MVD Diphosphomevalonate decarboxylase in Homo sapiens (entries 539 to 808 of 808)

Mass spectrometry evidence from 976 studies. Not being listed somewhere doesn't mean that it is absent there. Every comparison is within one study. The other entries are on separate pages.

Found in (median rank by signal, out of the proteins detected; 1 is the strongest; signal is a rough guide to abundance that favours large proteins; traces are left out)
- T-ALL cells	no. 3800 of 7500 (1 study)
- ML-2 cells	no. 3400 of 5800 (1 study)
- DAOY cells	no. 3800 of 7000 (1 study)
- Mono-Mac-6 cells	no. 3500 of 6000 (1 study)
- SK-N-SH cells (Homo sapiens with Severe acute respiratory syndrome coronavirus 2)	no. 3100 of 4600 (1 study)
- pancreatic neuroendocrine neoplasm	no. 3800 of 7000 (1 study)
- MEG-01 cells	no. 3900 of 7300 (2 studies, 3600 to 4100)
- ES-2 cells	no. 3200 of 4800 (1 study)
- SK-MEL-28 cells	no. 4800 of 11000 (1 study)
- EOL-1 cells	no. 3500 of 5900 (1 study)
- HCCLM3 cells	no. 3500 of 5800 (1 study)
- A549-ACE2 cells	no. 3500 of 5700 (3 studies, 3300 to 3500)
- OCI-AML2 cells	no. 3300 of 5200 (2 studies, 2900 to 3800)
- A549-ACE2 cells (Homo sapiens with Severe acute respiratory syndrome coronavirus 2)	no. 3300 of 5200 (3 studies, 1800 to 3500)
- lung endothelial cells	no. 4300 of 8500 (1 study)
- oral squamous cell carcinoma	no. 3100 of 4600 (1 study)
- A549-ACE2 cells (Homo sapiens with Severe acute respiratory syndrome-related coronavirus)	no. 3500 of 5700 (1 study)
- pleura	no. 3500 of 5500 (1 study)
- SK-N-BE(2) cells (Homo sapiens with Human alphaherpesvirus 3)	no. 3600 of 5600 (1 study)
- PEO1 cells	no. 3800 of 6300 (1 study)
- aortic smooth muscle cells	no. 3500 of 5300 (1 study)
- vertebra bone marrow	no. 3600 of 5400 (1 study)
- synovial membrane	no. 4100 of 7000 (1 study)
- ovarian tumor	no. 4200 of 7300 (3 studies, 2900 to 4200)
- Ewing sarcoma xenograft tumors (Homo sapiens with Mus musculus)	no. 3700 of 5600 (1 study)
- peripheral blood leukemia cells	no. 3800 of 5600 (3 studies, 3400 to 3800)
- KBM-7 cells	no. 4400 of 7500 (1 study)
- UT-7 cells	no. 3900 of 5900 (1 study)
- endothelial colony forming cells	no. 4600 of 8300 (1 study)
- OCI-AML5 cells	no. 3900 of 5900 (1 study)
- peripheral blood AML blasts	no. 3800 of 5500 (1 study)
- NCI-H23 cells	no. 4000 of 6100 (2 studies, 2100 to 5900)
- PLB-985 cells	no. 4000 of 5900 (1 study)
- breast	no. 4200 of 6600 (2 studies, 3500 to 4900)
- SIG-M5 cells	no. 4000 of 5800 (1 study)
- pericytes	no. 4200 of 6500 (1 study)
- testis	no. 4000 of 5700 (1 study)
- left ventricle	no. 4200 of 6200 (3 studies, 3400 to 4300)
- mesangial cells	no. 4400 of 6800 (1 study)
- kidney tubulointerstitium	no. 4500 of 6800 (1 study)
- pericytes (Homo sapiens with Human immunodeficiency virus 1 with Severe acute respiratory syndrome coronavirus 2)	no. 4400 of 6500 (1 study)
- OV231 cells	no. 4800 of 7200 (1 study)
- D283 Med cells	no. 6300 of 9600 (1 study)

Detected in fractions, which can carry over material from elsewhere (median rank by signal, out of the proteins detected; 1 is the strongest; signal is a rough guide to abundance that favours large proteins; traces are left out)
- fetal cortex cerebroids, cellular CHAPS-soluble fraction	no. 410 of 2700 (1 study)
- MCF7 cells, cytosol	no. 240 of 810 (1 study)
- MCF7 cells, extracellular vesicles	no. 450 of 2600 (1 study)
- H1299 cells, nuclear inclusions	no. 710 of 3300 (1 study)
- fibroblasts, cytosol	no. 960 of 6100 (1 study)
- fibroblasts, cytosol (Homo sapiens with Murine respirovirus)	no. 950 of 5900 (1 study)
- HCT116 cells, cytoplasm	no. 760 of 3000 (2 studies, 680 to 840)
- Jurkat cells, extracellular vesicles	no. 940 of 4100 (2 studies, 780 to 1100)
- IMR-90 cells, soluble fraction	no. 1300 of 7100 (1 study)
- vascular smooth muscle cells, extracellular vesicles	no. 940 of 3900 (1 study)
- LS1034 cells, culture medium	no. 1200 of 5700 (1 study)
- virions (Zaire ebolavirus with Homo sapiens)	no. 920 of 3300 (1 study)
- foreskin fibroblasts, cytoplasm	no. 1300 of 5900 (1 study)
- engineered vascular tissue, soluble extract	no. 1600 of 8100 (1 study)
- brain white matter, myelin	no. 1200 of 4600 (1 study)
- engineered vascular tissue, ECM-enriched extract (guanidine)	no. 1600 of 7800 (1 study)
- HEK293F cells, cytoplasm	no. 1500 of 5700 (1 study)
- Huh7 cells, cytoplasm	no. 1600 of 5700 (1 study)

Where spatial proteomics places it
- cytosol	U2OS cells, NCI-H2009 cells, HEK293 cells, SGBS adipocytes, SGBS preadipocytes, THP-1 cells, iNeurons, iPSC-CMs, CFBE41o- cells

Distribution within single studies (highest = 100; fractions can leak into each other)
- HCC70 cells 100, HCC1937 cells 65, MCF7 cells 57, HCC1187 cells 50, down to SK-BR-3 cells 29
- MDA-MB-468 cells 100, HCC1937 cells 81, HCC2157 cells 72, MDA-MB-453 cells 67, down to MDA-MB-231 cells 49
- cortical neurons 100, induced pluripotent stem cells 47, neural progenitor cells 46
- induced pluripotent stem cells 100, HT-29 cells 55, RKO cells 32
- PL-21 cells 100, MOLM-13 cells 53, MV4-11 cells 45, MM1 cells 40, down to ME-1 cells 9
- SK-MEL-1 cells 100, SH-4 cells 66, RPMI-7951 cells 42, G-361 cells 41, down to A375 cells 27
- COG-LL-356h cells 100, CCRF-SB cells 95, KARPAS-45 cells 82, BE-13 cells 79, down to NALM-16 cells 38
- COR-L24 cells 100, TT cells 46, SU.86.86 cells 27, KYSE-270 cells 17
- foreskin fibroblasts 100, embryonic stem cells 7
- CAL-33 cells 100, Jurkat cells 98, HEK293T cells 47, SK-N-AS cells 34
- HCT116 cells 100, U2OS cells 87, HEK293T cells 43, RPE1 cells 41
- Huh7 cells 100, Hep3B cells 30, HuH-6 cells 28, HepG2 cells 25, down to SNU-387 cells 11
- Jurkat cells 100, MCF7 cells 97, NCI-H2030 cells 76, K562 cells 76, down to LPS141 cells 24
- Panc 10.05 cells 100, SW1990 cells 43, HPAC cells 27, MIA PaCa-2 cells 24, down to PANC-1 cells 18
- HepG2 cells 100, GAMG cells 95, U2OS cells 93, K562 cells 84, down to LNCaP cells 5
- Huh7 cells 100, Hep3B cells 30, Huh-6 cells 28, HepG2 cells 25, down to PH5CH-LTm cells 11
- NCI-H1437 cells culture medium 100, NCI-H1975 cells culture medium 95, NCI-H23 cells culture medium 41
- JHOC-5 cells 100, SK-OV-3 cells 96, IGROV1 cells 90, A2780 cells 66, down to ES-2 cells 38
- fractions of neural stem cells: cytosol 100, whole 88, nucleus 19
- K562 cells 100, NOMO-1 cells 63, MOLM-16 cells 30
- MCF10A cells 100, BT-549 cells 35, MDA-MB-231 cells 18

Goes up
- PeS-9 (4 µM, 48 h) vs DMSO vehicle — human 22Rv1 prostate cancer cells — quantified only in PeS-9 48 h (n=3)
- dBET6-resistant vs parental — human A1847 ovarian cancer cells — 1.7x (n=4)
- gemcitabine plus JNK-IN-8 vs gemcitabine alone — human A375 melanoma cells — 1.8x (n=3)
- gefitinib (48 h) vs untreated, both with BCL6 siRNA — human A431 epidermoid carcinoma cells — 1.4x (n=3)
- adrenocortical tumour vs normal adrenal tissue — adrenal gland tissue from children — 3.3x (n=32)
- EBV infection (2 days) vs uninfected — primary B cells isolated from human peripheral blood and cultured — 1.4x (n=3)
- EBV infection (4 days) vs uninfected — primary B cells isolated from human peripheral blood and cultured — 1.5x (n=3)
- EBV infection (7 days) vs uninfected — primary B cells isolated from human peripheral blood and cultured — 1.6x (n=3)
- EBV infection (14 days) vs uninfected — primary B cells isolated from human peripheral blood and cultured — 1.8x (n=3)
- EBV infection (28 days) vs uninfected — primary B cells isolated from human peripheral blood and cultured — 1.8x (n=3)
- 20 µM E2 vs untreated — human BT474 breast cancer cells — 1.7x (n=4)
- SARS-CoV-2 infection (24 h) vs mock — human Calu-3 cells — 1.8x (n=3)
- day 70 vs day 0 of differentiation — human cerebral organoids derived from stem cells — 1.5x (n=4)
- day 120 vs day 0 of differentiation — human cerebral organoids derived from stem cells — 1.6x (n=4)
- 1 µM Compound X (18 h) vs DMSO vehicle — primary human intrahepatic cholangiocytes grown in culture — 1.7x (n=3)
- 3 µM Compound X (18 h) vs DMSO vehicle — primary human intrahepatic cholangiocytes grown in culture — 1.7x (n=3)
- 96 h after BCR stimulation vs before stimulation — primary chronic lymphocytic leukemia B cells from peripheral blood of patients, cultured ex vivo — 4.2x (n=6)
- differentiated cells vs stem cells — differentiated epithelial cells of human colon organoids grown in vitro vs stem cells of human colon organoids grown in vitro — 2.7x (n=3)
- goblet cells vs stem cells — goblet cells of human colon organoids grown in vitro vs stem cells of human colon organoids grown in vitro — 1.7x (n=3)
- colorectal cancer vs adenoma — colorectal carcinoma tissue vs colorectal adenoma tissue — 1.6x (n=30)
- 1% O2 vs 20% O2 for 7 days — primary human coronary artery endothelial cells cultured for 7 days — 3.1x (n=5)
- neurons vs neural progenitor cells — cortical neurons differentiated from human induced pluripotent stem cells vs neural progenitor cells differentiated from human induced pluripotent stem cells — 2x (n=6)
- cortical organoids (IDMA medium) vs undifferentiated iPSCs — 10-week cortical organoids differentiated from human induced pluripotent stem cells vs human induced pluripotent stem cells (UCLiOO017-A-1 line) — 4.5x (n=3)
- cortical organoids (BrainPhys medium) vs undifferentiated iPSCs — 10-week cortical organoids differentiated from human induced pluripotent stem cells vs human induced pluripotent stem cells (UCLiOO017-A-1 line) — 2.2x (n=3)
- Plasmax vs EMEM culture medium — human CRL-1620 brain cancer cells — quantified only in Plasmax (n=3)
- conversion into adipocyte-like cells vs non-converted fibroblasts — normal human dermal fibroblasts cultured in vitro — 2.9x (n=6)
- rosiglitazone vs solvent control — adipocytes differentiated in culture from stromal vascular fraction cells of human subcutaneous adipose tissue — 14x (n=7)
- toxic epidermal necrolysis vs healthy skin — pan-cytokeratin-positive keratinocytes laser-microdissected from FFPE skin biopsies of people — 1.9x (n=5)
- chloroquine vs untreated — human Hap1 cells — 1.6x (n=2)
- chloroquine vs untreated, both DDI2 knockout — human Hap1 cells — 1.9x (n=2)
- gefitinib-resistant HCC827/GR vs parental HCC827 — human HCC827 lung adenocarcinoma cells — 1.9x (n=3)
- CSC-enriched spheroids in serum-free 3D culture vs adherent parental cells in serum-containing medium — human HCT116 colorectal cancer cells — 3x (n=3)
- 14 days on 2D polystyrene vs day 0 — CD34-positive hematopoietic stem cells from mobilized peripheral blood of healthy donors, expanded in vitro — 2.1x (n=4)
- 14 days on 3D PDMS scaffolds vs day 0 — CD34-positive hematopoietic stem cells from mobilized peripheral blood of healthy donors, expanded in vitro — 3.2x (n=4)
- day 11 vs day 7 of culture — human hematopoietic stem cells cultured ex vivo — 3.2x (n=4)
- day 12 of hepatogenic differentiation vs day 0 undifferentiated — human induced pluripotent stem cells undergoing hepatogenic differentiation — 2.3x (n=4)
- day 12 of HC3X differentiation vs day 0 undifferentiated — human induced pluripotent stem cells undergoing hepatogenic differentiation — 2.2x (n=4)
- day 20 of HC3X differentiation vs day 0 undifferentiated — human induced pluripotent stem cells undergoing hepatogenic differentiation — 2.7x (n=4)
- ionizing radiation-induced senescence vs proliferating cells — human hTERT RPE-1 retinal pigment epithelial cells — 1.8x (n=4)
- SARS-CoV infection (48 h) vs mock — human Huh7 hepatoma cells — 1.3x (n=3)
- serum starvation (0.01% FBS, 1 day) vs complete medium — proliferative early-passage human IMR90 lung fibroblasts — 6x (n=3)
- iPSC 201B7 vs parental dermal fibroblasts — human induced pluripotent stem cells 201B7 vs human dermal fibroblasts HDF1388 in culture — 2.1x (n=3)
- lesional vs non-lesional skin of psoriasis patients — laser-microdissected inner epidermis (excluding stratum corneum) of human skin biopsies — 1.7x (n=8)
- day 60 vs day 5 of maturation, cTnC D65A mutant — human iPSC-derived cardiomyocytes — 1.9x (n=3)
- day 17 of differentiation vs day 0 — human induced pluripotent stem cells differentiated into keratinocytes in culture — 1.6x (n=5)
- day 13 of differentiation vs day 0 iPSCs — human Ff-I01 iPSCs differentiated into hepatocyte-like cells in 2D culture — 2.2x (n=3)
- day 21 of differentiation vs day 0 iPSCs — human Ff-I01 iPSCs differentiated into hepatocyte-like cells in 2D culture — 2.5x (n=3)
- day 34 vs day 22 of differentiation — kidney organoids differentiated from human induced pluripotent stem cells — 2.2x (n=3)
- differentiation day 3 (72 h) vs proliferating myoblasts (day -1) — immortalized human KM155C25 skeletal muscle satellite cells — 1.6x (n=3)
- differentiation day 4 (96 h) vs proliferating myoblasts (day -1) — immortalized human KM155C25 skeletal muscle satellite cells — 2.5x (n=3)
- 10 nM R1881 vs ethanol vehicle — human LNCaP cells grown in charcoal-stripped serum medium — 1.8x (n=3)
- M1 macrophages vs monocytes — monocyte-derived myeloid cells from healthy human blood donors vs monocytes from healthy human blood donors — 3.6x (n=3)
- M2 macrophages vs monocytes — monocyte-derived myeloid cells from healthy human blood donors vs monocytes from healthy human blood donors — 3x (n=3)
- long-term estrogen-deprived (LTED) vs parental, both serum-starved and unstimulated — human MCF7 breast cancer cells — 2.1x (n=3)
- long-term estrogen-deprived (LTED) cells in their own estrogen-free medium vs parental cells in normal medium — human MCF7 breast cancer cells — 2.1x (n=3)
- long-term estrogen deprivation vs parental regular medium — human MCF7 breast cancer cells — 2.1x (n=3)
- palbociclib (7 days) vs DMSO, in serum-containing medium — human MDA-MB-231 breast cancer cells — 3.1x (n=2)
- palbociclib (7 days) vs DMSO, serum-free medium for the last 24 h — human MDA-MB-231 breast cancer cells — 2.3x (n=3)
- palbociclib (7 days) vs DMSO — serum-free culture medium of human MDA-MB-231 breast cancer cells — 1.7x (n=3)
- differentiation time point 10 vs time point 1 — human iPSC-derived patterned motor neurons — 2.6x (n=2)
- doxycycline-induced CDS2 knockout vs DMSO vehicle — human MP41 uveal melanoma cells expressing Cas9 with a doxycycline-inducible CDS2 sgRNA — 1.5x (n=3)
- POEA (24 h) vs water — human MUTZ-3-derived dendritic-like cells — 3.5x (n=3)
- IGF1 supplementation vs none, day 3 of differentiation — primary human myotubes differentiated in culture from skeletal muscle myoblasts in serum-free medium — 2.3x (n=4)
- IGF1 supplementation vs none, day 5 of differentiation — primary human myotubes differentiated in culture from skeletal muscle myoblasts in serum-free medium — 2.4x (n=4)
- day 10 vs day 1 of differentiation, without IGF1 — primary human myotubes differentiated in culture from skeletal muscle myoblasts in serum-free medium — 3.7x (n=4)
- day 10 vs day 1 of differentiation, with IGF1 — primary human myotubes differentiated in culture from skeletal muscle myoblasts in serum-free medium — 4.1x (n=4)
- CDS2 knockout vs control sgRNA — human NCI-H2030 lung cancer cells — 2.6x (n=4)
- doxycycline-induced CDS2 knockout vs DMSO vehicle — human OMM2.5 uveal melanoma cells expressing Cas9 with a doxycycline-inducible CDS2 sgRNA — 1.9x (n=3)
- RMC-7977 (168 h) vs DMSO — human PANC-1 pancreatic cancer cells — 1.5x (n=3)
- JWJ-01-306 (5 days) vs DMSO — human pancreatic ductal adenocarcinoma cells — 2.3x (n=3)
- sotorasib plus JWJ-01-306 vs sotorasib alone (5 days) — human pancreatic ductal adenocarcinoma cells — 2.2x (n=3)
- day 59 duct-like organoids vs day 13 pancreatic progenitors — pancreatic cells differentiated in vitro from human embryonic stem cell line HUES8 — 1.4x (n=3)
- doxycycline-induced EWSR1-FLI1 knockdown vs untreated — human RD-ES Ewing sarcoma cells with doxycycline-inducible EWSR1-FLI1 shRNA — 1.6x (n=3)
- day 8 vs day 0 of neuronal induction, 2D culture — human ReNcell neural stem cells differentiated into neurons — 1.4x (n=2)
- day 18 vs day 0 of neuronal induction, 2D culture — human ReNcell neural stem cells differentiated into neurons — 1.4x (n=2)
- 48 h after enzymatic dissociation vs undissociated monolayer — human induced pluripotent stem cell-derived retinal pigment epithelium monolayers — 1.9x (n=3)
- palbociclib alone (enlarged) vs palbociclib plus Torin1 for 6 days — human RPE1 cells arrested in G1 with palbociclib — 2x (n=3)
- FLCN knockout vs FLCN wild-type — human RPTEC/TERT1 renal proximal tubular epithelial cells — quantified only in FLCN knockout (n=3)
- differentiated vs undifferentiated, wild type — human SH-SY5Y neuroblastoma cells — 1.8x (n=3)
- retinoic acid then retinoic acid plus TPA in 3% FBS for 6 days vs undifferentiated — human SH-SY5Y neuroblastoma cells — 2x (n=3)
- CDS2 knockout vs control sgRNA — human SK-MEL-2 melanoma cells — 2x (n=4)
- day 60 vs day 40 — intact dorsal forebrain-enriched telencephalic organoids grown from human H9 embryonic stem cells — 1.4x (n=3)
- semantic dementia vs non-demented controls — laser-microdissected grey matter of temporal cortex from human post-mortem brain — 1.8x (n=22)
- early-onset Alzheimer's disease vs age-matched cognitively unimpaired younger controls — post-mortem middle temporal lobe grey matter from human donors — 1.6x (n=11)
- OPE mixture 1:20,000 vs vehicle — human THP-1 macrophages — 1.3x (n=3)
- 1 µM ALGERNON (72 h) vs untreated — human U251 glioblastoma cells — 1.6x (n=3)
- 1 nM R1881 for 28 h vs DMSO — human VCaP prostate cancer cells after 2 days in hormone-deprived medium — 1.8x (n=3)
- etoposide-resistant WERI-ETOR vs parental WERI-RB1 — human WERI-RB1 retinoblastoma cells — 1.8x (n=5)

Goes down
- CR-1-31-B (10 nM, 36 h) vs DMSO — human A375 melanoma cells — 1.6x (n=4)
- TGS1 knockdown vs control shRNA — human acute myeloid leukaemia cells — 1.8x (n=3)
- osteogenic induction for 14 days vs growth medium (day 0), mock control cells — human ASC/TERT1 adipose-derived mesenchymal stem cells carrying an empty vector — 1.6x (n=3)
- siRNA vs scrambled control siRNA — differentiated brown adipocytes cultured from human supraclavicular adipose tissue — 2x (n=4)
- BT-549 triple-negative breast cancer cells vs non-tumorigenic MCF-10A cells — human BT-549 breast cancer cells vs human MCF-10A breast epithelial cells — 2.8x (n=9)
- 30 days of differentiation vs undifferentiated stem cells — human neocortex-derived neuroepithelial stem cell cultures — 2.9x (n=3)
- 60 days of differentiation vs undifferentiated stem cells — human neocortex-derived neuroepithelial stem cell cultures — 4.4x (n=3)
- 90 days of differentiation vs undifferentiated stem cells — human neocortex-derived neuroepithelial stem cell cultures — 3.4x (n=3)
- 120 days of differentiation vs undifferentiated stem cells — human neocortex-derived neuroepithelial stem cell cultures — 3x (n=2)
- embryoid bodies vs iPSCs — embryoid bodies differentiated from human hi12 iPSCs vs human hi12 induced pluripotent stem cells — 1.6x (n=3)
- embryoid body differentiation vs undifferentiated stem cells — embryoid bodies differentiated from human H9 embryonic stem cells vs human H9 embryonic stem cells — 1.4x (n=3)
- embryoid body differentiation vs undifferentiated stem cells — embryoid bodies differentiated from human HS980 embryonic stem cells vs human HS980 embryonic stem cells — 1.4x (n=3)
- active eosinophilic esophagitis vs controls without active disease — esophageal biopsies from people — 1.5x (n=15)
- YRDC knockdown vs control knockdown, both in high threonine medium — human GSC456 glioblastoma stem cells — 1.5x (n=4)
- ADAM12S overexpression vs ZsGreen control — human H1688 small cell lung cancer cells stably expressing ZsGreen — 2x (n=3)
- ATP5F1B knockout vs wild type — human HEK293 cells — 1.8x (n=3)
- MG132 vs DMSO in complete medium — human HEK293T cells — 1.7x (n=4)
- high-dose deoxynivalenol vs DMSO vehicle — differentiated human HepaRG hepatocyte-like cells — quantified only in DMSO control (n=4)
- HNF4A DNA-binding domain deletion vs wild type, at day 9 — hepatic progenitor cells (day 9 of differentiation) derived from human embryonic stem cells — 2.8x (n=4)
- serum-free substitute vs fetal bovine serum at seeding, 2 weeks culture — 3D spheroids of primary human hepatocytes — 1.7x (n=4)
- vaccinia virus 6 h vs 18 h mock — human HFFF-TERT fibroblasts — 1.4x (n=3)
- vaccinia virus 8 h vs 18 h mock — human HFFF-TERT fibroblasts — 1.3x (n=3)
- MG132 (from 2 h after infection) vs no MG132, in vaccinia virus infection at 12 h — human HFFF-TERT fibroblasts — 1.4x (n=3)
- PHD2 and GSTP1 double knockout vs control — human HT29 colorectal cancer cells — 1.6x (n=3)
- 25 µM mitragynine (24 h) vs DMSO vehicle — human HT-29 colorectal adenocarcinoma cells — quantified only in vehicle control (n=5)
- 50 µM mitragynine (24 h) vs DMSO vehicle — human HT-29 colorectal adenocarcinoma cells — quantified only in vehicle control (n=5)
- Ngn2-induced neurons (18 days) vs hiPSCs — human hiPSC-derived Ngn2-induced neurons vs human hiPSCs — 2x (n=2)
- day 2 vs day 0 of neuronal differentiation — H9 human embryonic stem cells differentiating into induced neurons by NGN2 induction — 1.5x (n=2)
- day 4 vs day 0 of neuronal differentiation — H9 human embryonic stem cells differentiating into induced neurons by NGN2 induction — 2.7x (n=2)
- day 6 vs day 0 of neuronal differentiation — H9 human embryonic stem cells differentiating into induced neurons by NGN2 induction — 3.3x (n=2)
- day 8 vs day 0 of neuronal differentiation — H9 human embryonic stem cells differentiating into induced neurons by NGN2 induction — 2.6x (n=2); this study has 2 more such comparisons
- 9 days of differentiation vs undifferentiated iPSCs — human iPSC-derived NGN2-induced glial-free excitatory neurons (igNeurons) differentiated from iPSCs — 1.5x (n=3)
- day 3 of neuronal differentiation vs undifferentiated iPSCs — human KOLF2.1J iPSCs differentiated into neurons in culture — 2.2x (n=5)
- day 7 of neuronal differentiation vs undifferentiated iPSCs — human KOLF2.1J iPSCs differentiated into neurons in culture — 2.4x (n=5)
- day 3 vs day 0 of doxycycline-induced NGN3 differentiation — human NGN3-inducible iPSC-derived neurons (NGN3m line) differentiated in culture — 1.6x (n=3)
- day 5 vs day 0 of doxycycline-induced NGN3 differentiation — human NGN3-inducible iPSC-derived neurons (NGN3m line) differentiated in culture — 2.2x (n=3)
- day 7 of differentiation vs day 0 iPSCs — human Ff-I01 iPSCs differentiated into hepatocyte-like cells in 2D culture — 1.5x (n=3)
- erdafitinib-resistant vs parental — human JMSU1 bladder cancer cells — 1.6x (n=3)
- chronic BRAF-inhibitor resistant vs parental, both DMSO-treated — human K029A melanoma cells — 2.2x (n=3)
- imatinib-resistant ImR vs parental K562, both drug-free — human K562 chronic myeloid leukemia cells and their imatinib-resistant derivative ImR — 2x (n=4)
- hepatocellular carcinoma tumor vs adjacent non-tumor tissue — liver tissue from patients with hepatocellular carcinoma — 2.2x (n=124)
- lymphocyte-rich hepatocellular carcinoma vs adjacent normal tissue — formalin-fixed paraffin-embedded liver tissue from patients with hepatocellular carcinoma — 1.6x (n=13)
- hepatocellular carcinoma tumor vs adjacent non-tumorous liver — immune cell-depleted cell pellets (tumor, hepatocyte and stromal cells) from liver tissue of patients with hepatocellular carcinoma — 2.8x (n=29)
- severe alcohol-related hepatitis vs healthy liver — RIPA-soluble protein fraction of human liver tissue — 2.9x (n=11)
- LNCaP prostate cancer cells vs benign RWPE-1 cells, both in MEM — human LNCaP prostate cancer cells vs human RWPE-1 benign prostate epithelial cells — 5.9x (n=3)
- Melbourne Medium vs conventional DMEM, both in 2D culture — human MDA-MB-231 breast cancer cells — 1.9x (n=4)
- MDA-MB-231 triple-negative breast cancer cells vs non-tumorigenic MCF-10A cells — human MDA-MB-231 breast cancer cells vs human MCF-10A breast epithelial cells — 5.6x (n=9)
- CAF-induced MDSC vs immature dendritic cells — monocyte-derived myeloid cells from healthy human blood donors — 2x (n=3)
- radioresistant OE33R vs parental radiosensitive OE33P — human OE33 oesophageal adenocarcinoma cells — 2.1x (n=4)
- 500 nM brequinar (7 days) vs DMSO — human PaTu-8902 pancreatic cancer cells — 1.5x (n=3)
- PC3 prostate cancer cells vs benign RWPE-1 cells, both in MEM — human PC3 prostate cancer cells vs human RWPE-1 benign prostate epithelial cells — 1.7x (n=3)
- 10 µM TBBPA vs DMSO (8 days) — in vitro differentiated human SGBS adipocytes — 2.1x (n=4)
- 10 µM TCBPA vs DMSO (8 days) — in vitro differentiated human SGBS adipocytes — 1.5x (n=4)
- retinoic acid in 10% FBS for 6 days vs undifferentiated — human SH-SY5Y neuroblastoma cells — 1.5x (n=3)
- chronic vs acute stimulation at day 6 — in vitro stimulated primary human T cells — 1.6x (n=3)
- TNF plus cycloheximide (24 h) vs before treatment — culture supernatant of human THP-1 cells — 1.5x (n=4)
- temozolomide for 6 days vs untreated — human U251 glioblastoma cells under continuous temozolomide treatment — 1.6x (n=5)
- temozolomide for 21 days vs untreated — human U251 glioblastoma cells under continuous temozolomide treatment — 1.5x (n=5)
- TBXT-inhibiting DARPin D4 vs control DARPin E3_5, both with non-targeting sgRNA — human UM-Chor1 chordoma cells expressing Cas9 — 1.5x (n=3)
- TA shRNA knockdown vs no knockdown, both with doxycycline for 9 days — human WaGa Merkel cell carcinoma cells — 2.2x (n=3)
- TA shRNA knockdown vs wild type (10 days) — human WaGa Merkel cell carcinoma cells — 1.5x (n=3)

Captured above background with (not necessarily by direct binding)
- nanoparticle set B enrichment vs no nanoparticles — human cerebrospinal fluid peptides in the flow-through of mixed-mode anion exchange glycopeptide enrichment — quantified only in Nanoparticle B (n=2)
- anti-PDZD8 immunoprecipitation vs no-antibody control — immunoprecipitates from DSP-crosslinked human HCT116 cells — 5.7x (n=3)
- GlcNAz labeling vs no GlcNAz — GlcNAz click-chemistry pull-downs from human HEK293T cells — 8.3x (n=3)
- NUDT5 Y74F-3xFlag pull-down vs untagged control pull-down — anti-FLAG pull-downs from human HEK293T cells — 2.4x (n=3, technical repeats)
- GFP-VPS4a pull-down vs GFP control pull-down — anti-GFP pull-downs from human U2OS cells — quantified only in VPS4a bait (n=3)

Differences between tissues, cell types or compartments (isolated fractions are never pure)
- embryonal carcinoma cells vs foreskin fibroblasts — Homo sapiens — quantified only in Fibroblasts (n=3)
- nucleus vs cytosol, resting cells — Homo sapiens CD4+ T cells — 6x lower (n=3)
- membrane/organelle fraction vs cytosol, resting cells — Homo sapiens CD4+ T cells — 3.4x lower (n=3)
- isolated cerebral vessels vs bulk cortical tissue — cortical brain tissue of healthy adult humans — 9.5x lower (n=4)
- cultured fibroblasts vs cultured keratinocytes — Homo sapiens — 3.7x lower (n=5)
- embryonic stem cells vs foreskin fibroblasts — Homo sapiens — 13x lower (n=3)
- fibroblastic foci vs IPF alveoli — laser-capture microdissected formalin-fixed lung tissue from humans — 5.5x lower (n=12)
- fibroblasts vs iPSCs — Homo sapiens — 1.6x lower (n=3)
- foreskin fibroblasts vs HS980 embryonic stem cells — Homo sapiens — 1.5x lower (n=3)
- nuclear vs cytoplasmic fraction, mock-infected — Homo sapiens foreskin fibroblasts — 3x lower (n=3)
- HCT116 vs HCT15 cells, both with BSA vehicle — Homo sapiens — 2.5x higher (n=6)
- HT-29 cells vs iPSCs — Homo sapiens — 1.8x lower (n=3)
- Huh-7 Lunet hepatoma cells vs HEK293 cells — Homo sapiens — 5.8x higher (n=4)
- HUVECs vs iPSCs — Homo sapiens — 1.7x lower (n=3)
- hiPS cells vs HEK293 cells, both carrying inducible KRAB-dCas9 — Homo sapiens — 4.8x higher (n=3)
- CD44-negative GLAST-negative oligodendrocyte-like cells vs CD44-positive GLAST-positive astrocyte-like cells — sorted cells of the IDH1-mutant astrocytoma-derived line LGG275 after growth factor withdrawal — 2.1x lower (n=3)
- nucleus vs whole cell input — human neural stem cells — 3.9x lower (n=4)
- nucleus vs cytosol — human neural stem cells — 5x lower (n=4)
- hSYN1::dTomato+ neurons vs SOX2::EGFP+ progenitors at day 60 — Homo sapiens — 1.4x higher (n=3)
- ductal organoids vs exocrine tissue — Homo sapiens — 3.2x higher (n=2)
- PC3 vs 22RV1 cells, both vehicle controls in full medium — Homo sapiens — 2.2x higher (n=2)
- RKO cells vs iPSCs — Homo sapiens — 3.1x lower (n=3)
- skull vs pelvis — Homo sapiens — 1.7x higher (n=15)
- white matter vs cortex in control brain — laser-microdissected formalin-fixed post-mortem human brain tissue — 2.6x higher (n=3)

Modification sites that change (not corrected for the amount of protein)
- S107 phosphorylation (P53602): 2 µM rosiglitazone vs solvent control — differentiated human SGBS adipocytes at day 12 — 12x higher (n=4)
- S107 phosphorylation (P53602): differentiated adipocytes (solvent) vs preadipocytes — differentiated human SGBS adipocytes at day 12 vs human SGBS preadipocytes — quantified only in solvent (n=4)
- S96 phosphorylation (P53602): 10% serum (10 min) vs untreated — human HaCaT cells — 1.9x higher (n=4)
- S96 phosphorylation (P53602): FGF4 (1 h) vs untreated — human MCF-7 breast cancer cells — 1.8x lower (n=3)
- S96 phosphorylation (P53602): cisplatin for 24 h vs untreated, V5-CT45 cells — human OVCAR5 ovarian cancer cells — 1.6x higher (n=4)
- S96 phosphorylation (P53602): vvDD-IL2 vaccinia virus infection vs mock — human PANC-1 pancreatic carcinoma cells — 1.3x lower (n=4)
- S96 phosphorylation (P53602): 2 µM rosiglitazone vs solvent control — differentiated human SGBS adipocytes at day 12 — 9.3x higher (n=4)
- S96 phosphorylation (P53602): differentiated adipocytes (solvent) vs preadipocytes — differentiated human SGBS adipocytes at day 12 vs human SGBS preadipocytes — 5.7x higher (n=4)
- T209 phosphorylation (P53602): 2 µM rosiglitazone vs solvent control — differentiated human SGBS adipocytes at day 12 — quantified only in rosiglitazone (n=4)